**Propionyl-CoA carboxylase beta chain (BT_1917) in Bacteroides thetaiotaomicron**

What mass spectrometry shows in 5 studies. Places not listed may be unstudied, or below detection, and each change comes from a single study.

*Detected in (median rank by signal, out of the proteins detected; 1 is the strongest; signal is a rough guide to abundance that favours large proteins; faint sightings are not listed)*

  cultured cells (Bacteroides thetaiotaomicron with Agathobacter rectalis); no. 220 of 2000 (1 study)
  cultured cells; no. 280 of 1900 (4 studies, 140 to 590)

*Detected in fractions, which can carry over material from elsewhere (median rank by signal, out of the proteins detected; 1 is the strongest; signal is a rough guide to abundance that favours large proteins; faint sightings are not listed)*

  cultured cells, membranes; no. 890 of 3200 (1 study)

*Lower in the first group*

  whole cells of Bacteroides thetaiotaomicron VPI-5482; rokA (glucokinase) deletion vs wild type: 2.4× (n=5)
  whole cells of Bacteroides thetaiotaomicron VPI-5482; rokA deletion in ppGpp0 background vs ppGpp0 alone: 3.9× (n=6)